**Glutathione S transferase O3 (GstO3), Drosophila melanogaster**

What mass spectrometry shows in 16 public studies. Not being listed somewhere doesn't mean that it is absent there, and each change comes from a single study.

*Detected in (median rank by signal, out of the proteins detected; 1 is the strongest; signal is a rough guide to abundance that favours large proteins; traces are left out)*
• S2R+ cells: no. 740 of 4200 (1 study)
• S2 cells: no. 430 of 1400 (1 study)
• head: no. 860 of 5300 (3 studies, 850 to 1200)
• S2 cells (Drosophila melanogaster with Cricket paralysis virus): no. 430 of 1400 (1 study)
• whole body: no. 850 of 4300 (2 studies, 680 to 1000)
• midgut: no. 560 of 1400 (3 studies, 390 to 650)
• prepupa: no. 1400 of 6900 (1 study)
• flight muscle: no. 830 of 2200 (1 study)
• larva: no. 1400 of 5100 (2 studies, 390 to 2400)
• testis: no. 1900 of 5700 (1 study)

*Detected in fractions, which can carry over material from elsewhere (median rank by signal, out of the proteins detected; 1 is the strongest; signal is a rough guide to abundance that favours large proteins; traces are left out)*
• L2-4 cells, cytoplasm: no. 300 of 3300 (1 study)
• L2-4 cells, membranes: no. 480 of 3900 (1 study)
• L2-4 cells, soluble nuclear extract: no. 710 of 3800 (1 study)

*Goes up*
• fat body of third instar Drosophila melanogaster larvae; POLγ exonuclease-deficient mtDNA mutator vs tamas wild-type control: 1.7-fold (n=4)
• dissected guts of adult male Drosophila melanogaster; P. entomophila infection (6 h) vs uninfected: 1.5-fold (n=5)
• dissected guts of adult male Drosophila melanogaster; P. entomophila infection (16 h) vs uninfected: 1.6-fold (n=5)
• dissected guts of adult female Drosophila melanogaster; P. entomophila infection (16 h) vs uninfected: 1.9-fold (n=5)

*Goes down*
• whole third instar Drosophila melanogaster larvae; heterozygous atg2 mutation vs mtDNA mutator alone: 2.1-fold (n=4)

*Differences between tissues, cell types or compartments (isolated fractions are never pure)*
• Drosophila melanogaster; jump muscle vs flight muscle: 1.4-fold lower (n=2)